## HOOK1, Hook microtubule tethering protein 1, Bos taurus

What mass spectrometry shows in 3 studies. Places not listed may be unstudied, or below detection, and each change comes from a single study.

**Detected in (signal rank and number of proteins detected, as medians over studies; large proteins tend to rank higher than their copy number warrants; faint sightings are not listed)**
kidney — no. 2100 of 5200 (1 study)
rumen epithelium — no. 1700 of 3000 (1 study)
submandibular gland — no. 1800 of 3100 (1 study)